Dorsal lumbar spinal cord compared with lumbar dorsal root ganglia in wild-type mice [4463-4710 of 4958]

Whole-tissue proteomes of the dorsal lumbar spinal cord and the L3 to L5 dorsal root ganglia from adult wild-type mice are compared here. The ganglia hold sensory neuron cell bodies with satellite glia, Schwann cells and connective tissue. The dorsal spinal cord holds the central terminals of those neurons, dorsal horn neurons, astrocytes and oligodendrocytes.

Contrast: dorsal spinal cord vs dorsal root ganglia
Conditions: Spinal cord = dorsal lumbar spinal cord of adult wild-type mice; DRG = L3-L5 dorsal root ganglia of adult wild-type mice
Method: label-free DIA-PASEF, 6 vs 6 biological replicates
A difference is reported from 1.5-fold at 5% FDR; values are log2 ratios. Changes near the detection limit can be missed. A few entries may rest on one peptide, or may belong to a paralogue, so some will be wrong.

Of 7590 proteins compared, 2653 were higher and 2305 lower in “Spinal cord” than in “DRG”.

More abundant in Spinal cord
Nt5c3b – 7-methylguanosine phosphate-specific 5'-nucleotidase [Q3UFY7]: +0.8
Ric8b – Chaperone Ric-8B [Q80XE1]: +0.8
Snx25 – Sorting nexin-25 [Q3ZT31]: +0.8
Reps1 – RalBP1-associated Eps domain-containing protein 1 [O54916]: +0.8
Htra2 – Serine protease HTRA2, mitochondrial [Q9JIY5]: +0.8
Tsr2 – Pre-rRNA-processing protein TSR2 homolog [Q8C8T8]: +0.8
Usp47 – Ubiquitin carboxyl-terminal hydrolase 47 [Q8BY87]: +0.8
Hdac1/Hdac2 – Histone deacetylase 1 [O09106]: +0.7
Grid2 – Glutamate receptor ionotropic, delta-2 [Q61625]: +0.7
Tuba8 – Tubulin alpha-8 chain [Q9JJZ2]: +0.7
Pfdn2 – Prefoldin subunit 2 [O70591]: +0.7
Endod1 – Endonuclease domain-containing 1 protein [Q8C522]: +0.7
Eci1 – Enoyl-CoA delta isomerase 1, mitochondrial [P42125]: +0.7
Pdzd8 – PDZ domain-containing protein 8 [B9EJ80]: +0.7
Dennd6b – Protein DENND6B [Q9D9V7]: +0.7
Rnpep – Aminopeptidase B [Q8VCT3]: +0.7
Hspa9 – Stress-70 protein, mitochondrial [P38647]: +0.7
Snrk – SNF-related serine/threonine-protein kinase [Q8VDU5]: +0.7
Rock2 – Rho-associated protein kinase 2 [P70336]: +0.7
Akap8 – A-kinase anchor protein 8 [Q9DBR0]: +0.7
Nt5dc3 – 5'-nucleotidase domain-containing protein 3 [Q3UHB1]: +0.7
Osgep – tRNA N6-adenosine threonylcarbamoyltransferase [Q8BWU5]: +0.7
Ndrg4 – Protein NDRG4 [Q8BTG7]: +0.7
Smc3 – Structural maintenance of chromosomes protein 3 [Q9CW03]: +0.7
Abca5 – Cholesterol transporter ABCA5 [Q8K448]: +0.7
Dip2b – Disco-interacting protein 2 homolog B [Q3UH60]: +0.7
Rab10 – Ras-related protein Rab-10 [P61027]: +0.7
Mrps34 – Small ribosomal subunit protein mS34 [Q9JIK9]: +0.7
Rars2 – Probable arginine--tRNA ligase, mitochondrial [Q3U186]: +0.7
Parl – Presenilin-associated rhomboid-like protein, mitochondrial [Q5XJY4]: +0.7
Kdm5a – Lysine-specific demethylase 5A [Q3UXZ9]: +0.7
Mtss2 – Protein MTSS 2 [Q6P9S0]: +0.7
Pgam5 – Serine/threonine-protein phosphatase PGAM5, mitochondrial [Q8BX10]: +0.7
Adam15 – Disintegrin and metalloproteinase domain-containing protein 15 [O88839]: +0.7
Ankrd27 – Ankyrin repeat domain-containing protein 27 [Q3UMR0]: +0.7
Bcas3 – BCAS3 microtubule associated cell migration factor [Q8CCN5]: +0.7
Mlycd – Malonyl-CoA decarboxylase, mitochondrial [Q99J39]: +0.7
Nme2 – Nucleoside diphosphate kinase B [Q01768]: +0.7
Echs1 – Enoyl-CoA hydratase, mitochondrial [Q8BH95]: +0.7
Ptgs1 – Prostaglandin G/H synthase 1 [P22437]: +0.7
Mrpl27 – Large ribosomal subunit protein bL27m [Q99N92]: +0.7
Wdr45 – WD repeat domain phosphoinositide-interacting protein 4 [Q91VM3]: +0.7
Dvl1 – Segment polarity protein dishevelled homolog DVL-1 [P51141]: +0.7
Lrrc20 – Leucine-rich repeat-containing protein 20 [Q8CI70]: +0.7
Cmc2 – COX assembly mitochondrial protein 2 homolog [Q8K199]: +0.7
Myo1d – Unconventional myosin-Id [Q5SYD0]: +0.7
Grk6 – G protein-coupled receptor kinase 6 [O70293]: +0.7
Mapk8ip1 – C-Jun-amino-terminal kinase-interacting protein 1 [Q9WVI9]: +0.7
Mrpl50 – Large ribosomal subunit protein mL50 [Q8VDT9]: +0.7
Pde6d – Retinal rod rhodopsin-sensitive cGMP 3',5'-cyclic phosphodiesterase subunit delta [O55057]: +0.7
Ralgapa2 – Ral GTPase-activating protein subunit alpha-2 [A3KGS3]: +0.7
Slc20a2 – Sodium-dependent phosphate transporter 2 [Q80UP8]: +0.7
Guf1 – Translation factor Guf1, mitochondrial [Q8C3X4]: +0.7
Cdc42ep1 – Cdc42 effector protein 1 [Q91W92]: +0.7
Sos2 – Son of sevenless homolog 2 [Q02384]: +0.7
Cds1 – Phosphatidate cytidylyltransferase 1 [P98191]: +0.7
Amer2 – APC membrane recruitment protein 2 [Q8CCJ4]: +0.7
Afg3l2 – Mitochondrial inner membrane m-AAA protease component AFG3L2 [Q8JZQ2]: +0.7
Map2k7 – Dual specificity mitogen-activated protein kinase kinase 7 [Q8CE90]: +0.7
Tbcd – Tubulin-specific chaperone D [Q8BYA0]: +0.7
Lap3 – Cytosol aminopeptidase [Q9CPY7]: +0.7
Impa2 – Inositol monophosphatase 2 [Q91UZ5]: +0.7
Trappc6b – Trafficking protein particle complex subunit 6B [Q9D289]: +0.7
Ube2d1 – Ubiquitin-conjugating enzyme E2 D1 [P61080]: +0.7
Ankrd49 – Ankyrin repeat domain-containing protein 49 [Q8VE42]: +0.7
Gnpda2 – Glucosamine-6-phosphate deaminase 2 [Q9CRC9]: +0.7
Grb14 – Growth factor receptor-bound protein 14 [Q9JLM9]: +0.7
Ca4 – Carbonic anhydrase 4 [Q64444]: +0.7
Rtn4ip1 – NAD(P)H oxidoreductase RTN4IP1, mitochondrial [Q924D0]: +0.7
Ccnh – Cyclin-H [Q61458]: +0.7
Map3k6 – Mitogen-activated protein kinase kinase kinase 6 [Q9WTR2]: +0.7
Pdpk1 – 3-phosphoinositide-dependent protein kinase 1 [Q9Z2A0]: +0.7
Arpc4 – Actin-related protein 2/3 complex subunit 4 [P59999]: +0.7
Dock9 – Dedicator of cytokinesis protein 9 [Q8BIK4]: +0.7
Tkfc – Triokinase/FMN cyclase [Q8VC30]: +0.7
Evl – Ena/VASP-like protein [P70429]: +0.7
Tmem143 – Transmembrane protein 143 [Q8VD26]: +0.7
Trappc9 – Trafficking protein particle complex subunit 9 [Q3U0M1]: +0.7
Pccb – Propionyl-CoA carboxylase beta chain, mitochondrial [Q99MN9]: +0.7
Csdc2 – Cold shock domain-containing protein C2 [Q91YQ3]: +0.7
Ndel1 – Nuclear distribution protein nudE-like 1 [Q9ERR1]: +0.7
Tab3 – TGF-beta-activated kinase 1 and MAP3K7-binding protein 3 [Q571K4]: +0.7
Vti1a – Vesicle transport through interaction with t-SNAREs homolog 1A [O89116]: +0.7
Pacsin3 – Protein kinase C and casein kinase II substrate protein 3 [Q99JB8]: +0.7
Nme1/Nme2 – Nucleoside diphosphate kinase A [P15532]: +0.7
Rmdn3 – Regulator of microtubule dynamics protein 3 [Q3UJU9]: +0.7
Napa – Alpha-soluble NSF attachment protein [Q9DB05]: +0.7
Gnpda1 – Glucosamine-6-phosphate deaminase 1 [O88958]: +0.7
Dars2 – Aspartate--tRNA ligase, mitochondrial [Q8BIP0]: +0.7
Pdlim2 – PDZ and LIM domain protein 2 [Q8R1G6]: +0.7
Chchd3 – MICOS complex subunit Mic19 [Q9CRB9]: +0.7
Tanc1 – Protein TANC1 [Q0VGY8]: +0.7
Synrg – Synergin gamma [Q5SV85]: +0.7
Zfand2b – AN1-type zinc finger protein 2B [Q91X58]: +0.7
Abca7 – ATP-binding cassette sub-family A member 7 [Q91V24]: +0.7
Nln – Neurolysin, mitochondrial [Q91YP2]: +0.7
Usp4 – Ubiquitin carboxyl-terminal hydrolase 4 [P35123]: +0.7
Crmp1/Dpysl2/Dpysl3 – Dihydropyrimidinase-related protein 1 [P97427]: +0.7
Mpst – 3-mercaptopyruvate sulfurtransferase [Q99J99]: +0.7
Dhrs13 – Dehydrogenase/reductase SDR family member 13 [Q5SS80]: +0.7
Sult4a1 – Sulfotransferase 4A1 [P63046]: +0.7
Bak1 – Bcl-2 homologous antagonist/killer [O08734]: +0.7
Trappc3 – Trafficking protein particle complex subunit 3 [O55013]: +0.7
Commd2 – COMM domain-containing protein 2 [Q8BXC6]: +0.7
Lsm1 – U6 snRNA-associated Sm-like protein LSm1 [Q8VC85]: +0.7
Lancl1 – Glutathione S-transferase LANCL1 [O89112]: +0.7
D6Wsu163e – DNA segment, Chr 6, Wayne State University 163, expressed: +0.7
Lrrc47 – Leucine-rich repeat-containing protein 47 [Q505F5]: +0.7
Sphkap – A-kinase anchor protein SPHKAP [Q6NSW3]: +0.7
Sh3bgrl2 – SH3 domain-binding glutamic acid-rich-like protein 2 [Q8BG73]: +0.7
Fer – Tyrosine-protein kinase Fer [P70451]: +0.7
Tdrp – Testis development-related protein [Q8C5P7]: +0.7
Cmpk1 – UMP-CMP kinase [Q9DBP5]: +0.7
Wdfy3 – WD repeat and FYVE domain-containing protein 3 [Q6VNB8]: +0.7
Ak3 – GTP:AMP phosphotransferase AK3, mitochondrial [Q9WTP7]: +0.7
Agmo – Alkylglycerol monooxygenase [Q8BS35]: +0.7
Tmem30a – Cell cycle control protein 50A [Q8VEK0]: +0.7
Ppil2 – RING-type E3 ubiquitin-protein ligase PPIL2 [Q9D787]: +0.7
S100b – Protein S100-B [P50114]: +0.7
Gas6 – Growth arrest-specific protein 6 [Q61592]: +0.7
Edc3 – Enhancer of mRNA-decapping protein 3 [Q8K2D3]: +0.7
Ksr1 – Kinase suppressor of Ras 1 [Q61097]: +0.7
Ntpcr – Cancer-related nucleoside-triphosphatase homolog [Q9CQA9]: +0.7
Rasa3 – Ras GTPase-activating protein 3 [Q60790]: +0.7

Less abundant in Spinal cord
Esyt2 – Extended synaptotagmin-2 [Q3TZZ7]: -0.7
Bcap31 – B-cell receptor-associated protein 31 [Q61335]: -0.7
Ergic1 – Endoplasmic reticulum-Golgi intermediate compartment protein 1 [Q9DC16]: -0.7
Rint1 – RAD50-interacting protein 1 [Q8BZ36]: -0.7
Snx7 – Sorting nexin-7 [Q9CY18]: -0.7
Pck2 – Phosphoenolpyruvate carboxykinase [GTP], mitochondrial [Q8BH04]: -0.7
Hook1 – Protein Hook homolog 1 [Q8BIL5]: -0.7
M6pr – Cation-dependent mannose-6-phosphate receptor [P24668]: -0.7
Cnot1 – CCR4-NOT transcription complex subunit 1 [Q6ZQ08]: -0.7
Saraf – Store-operated calcium entry-associated regulatory factor [Q8R3Q0]: -0.7
Rnmt – mRNA cap guanine-N(7) methyltransferase [Q9D0L8]: -0.7
Ccdc91 – Coiled-coil domain-containing protein 91 [Q9D8L5]: -0.7
Slc9a3r2: -0.7
Nelfa – Negative elongation factor A [Q8BG30]: -0.7
Dhx15 – ATP-dependent RNA helicase DHX15 [O35286]: -0.7
Ufd1 – Ubiquitin recognition factor in ER-associated degradation protein 1 [P70362]: -0.7
Txndc17 – Thioredoxin domain-containing protein 17 [Q9CQM5]: -0.7
Ythdc2 – 3'-5' RNA helicase YTHDC2 [B2RR83]: -0.7
Cwf19l1 – CWF19-like protein 1 [Q8CI33]: -0.7
Hnrnpd – Heterogeneous nuclear ribonucleoprotein D0 [Q60668]: -0.7
Sars2 – Serine--tRNA ligase, mitochondrial [Q9JJL8]: -0.7
Snx14 – Sorting nexin-14 [Q8BHY8]: -0.7
Celf1 – CUGBP Elav-like family member 1 [P28659]: -0.7
Tmpo: -0.7
Magi3 – Membrane-associated guanylate kinase, WW and PDZ domain-containing protein 3 [Q9EQJ9]: -0.7
Ikbkg – NF-kappa-B essential modulator [O88522]: -0.7
Vwa7 – von Willebrand factor A domain-containing protein 7 [Q9JHA8]: -0.7
Nup62 – Nuclear pore glycoprotein p62 [Q63850]: -0.7
Washc5 – WASH complex subunit 5 [Q8C2E7]: -0.7
Prpf6 – Pre-mRNA-processing factor 6 [Q91YR7]: -0.7
Nsun2 – RNA cytosine C(5)-methyltransferase NSUN2 [Q1HFZ0]: -0.7
Polr2b – DNA-directed RNA polymerase II subunit RPB2 [Q8CFI7]: -0.7
Akt1s1 – Proline-rich AKT1 substrate 1 [Q9D1F4]: -0.7
Mib1 – E3 ubiquitin-protein ligase MIB1 [Q80SY4]: -0.7
Lrrc8c – Volume-regulated anion channel subunit LRRC8C [Q8R502]: -0.7
Ptgfrn – Prostaglandin F2 receptor negative regulator [Q9WV91]: -0.7
Asap1 – Arf-GAP with SH3 domain, ANK repeat and PH domain-containing protein 1 [Q9QWY8]: -0.7
Prpf8 – Pre-mRNA-processing-splicing factor 8 [Q99PV0]: -0.7
Rpain – RPA-interacting protein [Q9CWY9]: -0.7
Copz1 – Coatomer subunit zeta-1 [P61924]: -0.7
Dcp1a – mRNA-decapping enzyme 1A [Q91YD3]: -0.7
Ptbp2 – Polypyrimidine tract-binding protein 2 [Q91Z31]: -0.7
Rab5if – GEL complex subunit OPTI [Q9CQT9]: -0.7
Pura – Transcriptional activator protein Pur-alpha [P42669]: -0.7
Nop56 – Nucleolar protein 56 [Q9D6Z1]: -0.7
Ldlr – Low-density lipoprotein receptor [P35951]: -0.7
B9d1 – B9 domain-containing protein 1 [Q9R1S0]: -0.7
Pomgnt2 – Protein O-linked-mannose beta-1,4-N-acetylglucosaminyltransferase 2 [Q8BW41]: -0.7
Nat10 – RNA cytidine acetyltransferase [Q8K224]: -0.7
Htatsf1 – 17S U2 SnRNP complex component HTATSF1 [Q8BGC0]: -0.7
Abca3 – Phospholipid-transporting ATPase ABCA3 [Q8R420]: -0.7
Cwc15 – Spliceosome-associated protein CWC15 homolog [Q9JHS9]: -0.7
Sh3bp5l – SH3 domain-binding protein 5-like [Q99LH9]: -0.7
Cad – Multifunctional protein CAD [B2RQC6]: -0.7
Rilpl1 – RILP-like protein 1 [Q9JJC6]: -0.7
Nudt16l1 – Tudor-interacting repair regulator protein [Q8VHN8]: -0.7
Eif2b2 – Translation initiation factor eIF2B subunit beta [Q99LD9]: -0.7
Eef2 – Elongation factor 2 [P58252]: -0.7
Parn – Poly(A)-specific ribonuclease PARN [Q8VDG3]: -0.7
Gtf2a1 – Transcription initiation factor IIA subunit 1 [Q99PM3]: -0.7
Sparc – SPARC [P07214]: -0.7
Nfyb – Nuclear transcription factor Y subunit beta [P63139]: -0.7
Senp3 – Sentrin-specific protease 3 [Q9EP97]: -0.7
Nup155 – Nuclear pore complex protein Nup155 [Q99P88]: -0.7
Ptcd1 – Pentatricopeptide repeat-containing protein 1, mitochondrial [Q8C2E4]: -0.7
Elapor1 – Endosome/lysosome-associated apoptosis and autophagy regulator 1 [A2AFS3]: -0.7
Lamtor4 – Ragulator complex protein LAMTOR4 [Q8CF66]: -0.7
Ankrd46 – Ankyrin repeat domain-containing protein 46 [Q8BTZ5]: -0.7
Srsf4 – Serine/arginine-rich splicing factor 4 [Q8VE97]: -0.7
Arrdc1 – Arrestin domain-containing protein 1 [Q99KN1]: -0.7
Sec31a – Protein transport protein Sec31A [Q3UPL0]: -0.7
Exosc8 – Exosome complex component RRP43 [Q9D753]: -0.7
Habp4 – Intracellular hyaluronan-binding protein 4 [Q9JKS5]: -0.7
Ash2l – Set1/Ash2 histone methyltransferase complex subunit ASH2 [Q91X20]: -0.7
Drg1 – Developmentally-regulated GTP-binding protein 1 [P32233]: -0.7
Tgs1 – Trimethylguanosine synthase [Q923W1]: -0.7
Gca – Grancalcin [Q8VC88]: -0.7
Api5 – Apoptosis inhibitor 5 [O35841]: -0.7
Mblac1 – Metallo-beta-lactamase domain-containing protein 1 [Q8BWY4]: -0.7
Trpv1 – Transient receptor potential cation channel subfamily V member 1 [Q704Y3]: -0.7
Antkmt – Adenine nucleotide translocase lysine N-methyltransferase [Q501J2]: -0.6
Ppp4r3a – Serine/threonine-protein phosphatase 4 regulatory subunit 3A [Q6P2K6]: -0.6
Acads – Short-chain specific acyl-CoA dehydrogenase, mitochondrial [Q07417]: -0.6
Zbtb20 – Zinc finger and BTB domain-containing protein 20 [Q8K0L9]: -0.6
Prpf4b: -0.6
Lyn – Tyrosine-protein kinase Lyn [P25911]: -0.6
Nek9 – Serine/threonine-protein kinase Nek9 [Q8K1R7]: -0.6
Nceh1 – Neutral cholesterol ester hydrolase 1 [Q8BLF1]: -0.6
Fkbp4 – Peptidyl-prolyl cis-trans isomerase FKBP4 [P30416]: -0.6
Them6 – Protein THEM6 [Q80ZW2]: -0.6
Lrp4 – Low-density lipoprotein receptor-related protein 4 [Q8VI56]: -0.6
Elac2 – Zinc phosphodiesterase ELAC protein 2 [Q80Y81]: -0.6
Eif3m – Eukaryotic translation initiation factor 3 subunit M [Q99JX4]: -0.6
Ubxn4 – UBX domain-containing protein 4 [Q8VCH8]: -0.6
Gusb – Beta-glucuronidase [P12265]: -0.6
Lsp1 – Lymphocyte-specific protein 1 [P19973]: -0.6
Clptm1 – Putative lipid scramblase CLPTM1 [Q8VBZ3]: -0.6
Lsm12 – Protein LSM12 [Q9D0R8]: -0.6
Sec61a2 – Protein transport protein Sec61 subunit alpha isoform 2 [Q9JLR1]: -0.6
Nup98 – Nuclear pore complex protein Nup98-Nup96 [Q6PFD9]: -0.6
Rgs10 – Regulator of G-protein signaling 10 [Q9CQE5]: -0.6
Crip2 – Cysteine-rich protein 2 [Q9DCT8]: -0.6
Rab3il1 – Guanine nucleotide exchange factor for Rab-3A [Q8VDV3]: -0.6
Map7 – Ensconsin [O88735]: -0.6
Polr1c – DNA-directed RNA polymerases I and III subunit RPAC1 [P52432]: -0.6
Cnot7 – CCR4-NOT transcription complex subunit 7 [Q60809]: -0.6
Lamtor2 – Ragulator complex protein LAMTOR2 [Q9JHS3]: -0.6
Rnf20 – E3 ubiquitin-protein ligase BRE1A [Q5DTM8]: -0.6
Rfc5 – Replication factor C subunit 5 [Q9D0F6]: -0.6
Rtn4rl2 – Reticulon-4 receptor-like 2 [Q7M6Z0]: -0.6
Stk3 – Serine/threonine-protein kinase 3 [Q9JI10]: -0.6
Naa20 – N-alpha-acetyltransferase 20 [P61600]: -0.6
Gpt2 – Alanine aminotransferase 2 [Q8BGT5]: -0.6
Acin1 – Apoptotic chromatin condensation inducer in the nucleus [Q9JIX8]: -0.6
Mtdh – Protein LYRIC [Q80WJ7]: -0.6
Mkln1 – Muskelin [O89050]: -0.6
Entpd5 – Ectonucleoside triphosphate diphosphohydrolase 5 [Q9WUZ9]: -0.6
Cd2ap – CD2-associated protein [Q9JLQ0]: -0.6
Nopchap1 – NOP protein chaperone 1 [Q9CX66]: -0.6
Ppm1l – Protein phosphatase 1L [Q8BHN0]: -0.6
Hbs1l – HBS1-like protein [Q69ZS7]: -0.6
Sec16a – Protein transport protein Sec16A [E9QAT4]: -0.6
Emc10 – ER membrane protein complex subunit 10 [Q3TAS6]: -0.6
Supt16h – FACT complex subunit SPT16 [Q920B9]: -0.6